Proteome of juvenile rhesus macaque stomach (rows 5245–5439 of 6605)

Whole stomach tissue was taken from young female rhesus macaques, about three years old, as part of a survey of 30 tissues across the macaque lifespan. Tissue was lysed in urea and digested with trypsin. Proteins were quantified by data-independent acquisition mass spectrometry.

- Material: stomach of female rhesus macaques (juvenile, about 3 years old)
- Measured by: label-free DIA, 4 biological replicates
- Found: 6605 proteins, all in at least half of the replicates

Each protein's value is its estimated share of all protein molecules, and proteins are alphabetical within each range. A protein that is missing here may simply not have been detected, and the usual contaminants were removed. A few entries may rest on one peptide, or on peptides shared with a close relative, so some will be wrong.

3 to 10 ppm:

| Id | Name |
| --- | --- |
| A0A1D5Q3F5 |  |
| A0A1D5Q5U3 |  |
| A0A1D5Q7L2 |  |
| A0A1D5Q8L1 |  |
| A0A1D5QA91 |  |
| A0A1D5QG13 |  |
| A0A1D5QIQ3 |  |
| A0A1D5QNP1 |  |
| A0A1D5QNS7 |  |
| A0A1D5QP12 |  |
| A0A1D5QPV3 |  |
| A0A1D5QQ67 |  |
| A0A1D5QT17 |  |
| A0A1D5R280 |  |
| A0A1D5R394 | Large ribosomal subunit protein bL27m |
| A0A1D5R7C2 |  |
| A0A1D5R894 |  |
| A0A1D5R8E1 |  |
| A0A1D5R8R6 |  |
| A0A1D5R8V4 |  |
| A0A1D5RI29 |  |
| A0A1D5RJ48 |  |
| ACBD6 | Acyl-CoA-binding domain-containing protein 6 |
| ACOX3 | Acyl-coenzyme A oxidase |
| AFTPH | Aftiphilin |
| AKAP8 | A-kinase anchoring protein 8 |
| AP4S1 | AP complex subunit sigma |
| AP5M1 | AP-5 complex subunit mu-1 |
| ARAF | non-specific serine/threonine protein kinase |
| ARHGEF17 | Rho guanine nucleotide exchange factor 17 |
| ARL5A | ADP ribosylation factor like GTPase 5A |
| ARMH3 | UPF0668 protein C10orf76 |
| ATG4C | Cysteine protease |
| BIN2 | Bridging integrator 2 |
| BIRC6 | Dual E2 ubiquitin-conjugating enzyme/E3 ubiquitin-protein ligase BIRC6 |
| C20H16orf89 | Chromosome 20 C16orf89 homolog |
| C6 | Complement component C6 |
| CCDC12 | Coiled-coil domain containing 12 |
| CCDC132 | Coiled-coil domain-containing protein 132 isoform a |
| CCDC134 | Coiled-coil domain containing 134 |
| CCDC186 | CTCL tumor antigen L14-2 |
| CEND1 | Cell cycle exit and neuronal differentiation protein 1 |
| CIAO1 | Probable cytosolic iron-sulfur protein assembly protein CIAO1 |
| COL8A1 | Collagen type VIII alpha 1 chain |
| CPN2 | Carboxypeptidase N subunit 2 |
| CRNKL1 | Crooked neck-like protein 1 |
| CYP39A1 | Cytochrome P450 family 39 subfamily A member 1 |
| DEPTOR | DEP domain-containing mTOR-interacting protein |
| DGAT1 | O-acyltransferase |
| DHX36 | ATP-dependent DNA/RNA helicase DHX36 |
| DNLZ | DNL-type zinc finger |
| EGK_01109 | Membrane-associated guanylate kinase, WW and PDZ domain-containing protein 3 |
| EGK_01337 | Integrator complex subunit 3 |
| EGK_01461 | Spectrin alpha chain, erythrocytic 1 |
| EGK_02151 | ATP-binding cassette sub-family B member 10, mitochondrial |
| EGK_03188 | Selenoprotein O |
| EGK_07520 | Tudor domain-containing protein 7 |
| EGK_08711 | Gastrin |
| EGK_11649 | Uncharacterized protein |
| EGK_11687 | Elongator complex protein 6 |
| EGK_11803 | GRIP domain-containing protein |
| EGK_12318 | Lipase maturation factor |
| EGK_13854 | RRM domain-containing protein |
| EGK_14004 | DUF4097 domain-containing protein |
| EGK_15285 | Protein LTV1 homolog |
| EGK_15804 | Ankyrin repeat domain-containing protein 17 |
| EGK_18849 | Rab11 family-interacting protein 2 |
| EGK_20030 | Transcription initiation factor TFIID subunit 5 |
| EGK_20580 | Protein LAS1-like protein |
| EIF4G3 | Eukaryotic translation initiation factor 4 gamma 3 |
| ENKD1 | Enkurin domain containing 1 |
| EPN2 | Epsin 2 |
| ERO1B | Endoplasmic reticulum oxidoreductase 1 beta |
| EXPH5 | Exophilin 5 |
| F1D884 | Anti-quaternary epitope monoclonal antibody heavy chain |
| F6QCX2 |  |
| F6S099 |  |
| F6TAX3 |  |
| F6V5K8 |  |
| F6W4Z5 |  |
| F6W6K7 |  |
| F6WRA7 |  |
| F6XMM3 |  |
| F6YYX4 |  |
| F6ZDR2 |  |
| F6ZV06 |  |
| F7AHN7 |  |
| F7BLV9 |  |
| F7C5L8 |  |
| F7F3T0 |  |
| F7FXP9 |  |
| F7HS50 |  |
| FADD | FAS-associated death domain protein |
| FBXL20 | F-box/LRR-repeat protein 2 |
| FBXO30 | F-box only protein 30 |
| FTSJ3 | pre-rRNA processing protein FTSJ3 |
| FUNDC2 | FUN14 domain-containing protein 2 |
| G7MLU9 |  |
| GALNT10 | Polypeptide N-acetylgalactosaminyltransferase |
| GAN | Gigaxonin |
| GATC | Glutamyl-tRNA(Gln) amidotransferase subunit C, mitochondrial |
| GDAP1 | Ganglioside-induced differentiation-associated protein 1 |
| GFRA1 | GDNF family receptor alpha-1 |
| HACD4 | Very-long-chain (3R)-3-hydroxyacyl-CoA dehydratase |
| HYPK | Huntingtin interacting protein K |
| IL1RAP | Interleukin-1 receptor accessory protein |
| ITGA4 | Integrin alpha-4 |
| ITGB3 | Integrin beta |
| IWS1 | Protein IWS1 homolog |
| KCTD1 | BTB domain-containing protein |
| KDM2A | Lysine demethylase 2A |
| KIN | DNA/RNA-binding protein KIN17 |
| LDAH | Lipid droplet-associated hydrolase |
| LIG4 | DNA ligase |
| LOC719690 | Unconventional myosin-IXb |
| LOC722485 | Aldo-keto reductase family 1 member C8 |
| LRCH3 | Leucine rich repeats and calponin homology domain containing 3 |
| LRP10 | Low-density lipoprotein receptor-related protein 10 |
| LYNX1 | Ly-6/neurotoxin-like protein 1 |
| MAD2L1BP | MAD2L1 binding protein |
| METTL14 | N(6)-adenosine-methyltransferase non-catalytic subunit METTL14 |
| MGME1 | Mitochondrial genome maintenance exonuclease 1 |
| MIB1 | E3 ubiquitin-protein ligase MIB1 |
| MICAL3 | F-actin monooxygenase |
| MIER1 | Mesoderm induction early response protein 1 |
| MIOS | GATOR2 complex protein MIOS |
| MON1A | Vacuolar fusion protein MON1 homolog |
| MRPS21 | 28S ribosomal protein S21, mitochondrial |
| MTPAP | Mitochondrial poly(A) polymerase |
| MTRF1L | Peptide chain release factor 1-like, mitochondrial |
| MTX3 | Metaxin |
| NAA20 | N-alpha-acetyltransferase 20 |
| NAT1 | arylamine N-acetyltransferase |
| NCAPG | Non-SMC condensin I complex subunit G |
| NELFCD | Negative elongation factor complex member C/D |
| NLE1 | Notchless protein homolog 1 |
| NMNAT3 | Nicotinamide-nucleotide adenylyltransferase |
| NRP2 | Neuropilin |
| NVL | Nuclear valosin-containing protein-like |
| OSBPL11 | Oxysterol-binding protein |
| PAK4 | non-specific serine/threonine protein kinase |
| PAM | Peptidylglycine alpha-amidating monooxygenase |
| PCM1 | Pericentriolar material 1 |
| PEX5 | Peroxisomal targeting signal 1 receptor |
| PHAX | Phosphorylated adapter RNA export protein |
| PIGN | GPI ethanolamine phosphate transferase 1 |
| PIK3R1 | Phosphatidylinositol 3-kinase regulatory subunit alpha |
| PLEKHA7 | Pleckstrin homology domain-containing family A member 7 |
| POLR1B | Tubulin--tyrosine ligase |
| POMGNT2 | Protein O-linked-mannose beta-1,4-N-acetylglucosaminyltransferase 2 |
| PPIL4 | Peptidyl-prolyl cis-trans isomerase |
| PREPL | Prolyl endopeptidase |
| PSME4 | Proteasome activator complex subunit 4 |
| RAB20 | Ras-related protein Rab-20 |
| RAI14 | Retinoic acid induced 14 |
| RBM12B | RNA-binding protein 12B |
| RBM27 | RNA-binding protein 27 |
| REL | REL proto-onco, NF-kB subunit |
| RERG | Ras-related and estrogen-regulated growth inhibitor |
| RFC3 | Replication factor C subunit 3 |
| RGS10 | Regulator of G protein signaling 10 |
| RIOX1 | Bifunctional lysine-specific demethylase and histidyl-hydroxylase |
| RNF20 | E3 ubiquitin protein ligase |
| RPAP3 | RNA polymerase II-associated protein 3 |
| RUNDC1 | RUN domain-containing protein 1 |
| RWDD3 | RWD domain containing 3 |
| SDR39U1 | Epimerase family protein SDR39U1 |
| SETX | Probable helicase senataxin |
| SIK3 | Serine/threonine-protein kinase SIK3 |
| SLC30A5 | Zinc transporter |
| SLC30A6 | Solute carrier family 30 member 6 |
| SLC4A1AP | Solute carrier family 4 member 1 adaptor protein |
| SLC8A2 | Solute carrier family 8 member A2 |
| SMC1B | Structural maintenance of chromosomes 1B |
| SMG5 | Nonsense-mediated mRNA decay factor |
| SPATS2L | SPATS2-like protein isoform a |
| SRPK2 | SRSF protein kinase 2 |
| THSD4 | Thrombospondin type 1 domain containing 4 |
| TMCC3 | Transmembrane and coiled-coil domain family 3 |
| TMEM223 | Transmembrane protein 223 |
| TRAPPC8 | Trafficking protein particle complex subunit 8 |
| TREX1 | exodeoxyribonuclease III |
| UBR2 | E3 ubiquitin-protein ligase |
| UBTD1 | Ubiquitin domain containing 1 |
| VMP1 | Vacuole membrane protein 1 |
| VPS41 | Vacuolar protein sorting-associated protein 41 homolog |
| WAC | WW domain-containing adapter protein with coiled-coil |
| WDR3 | WD repeat-containing protein 3 |
| WDR48 | WD repeat-containing protein 48 |
| WDR7 | WD repeat-containing protein 7 |
| WDR70 | WD repeat-containing protein 70 |
| WDR81 | WD repeat-containing protein 81 |
| WIPI1 | WD repeat domain phosphoinositide-interacting protein 1 |
| WRNIP1 | ATPase WRNIP1 |
| ZCCHC4 | Phosphatidylinositol 4-kinase type 2 |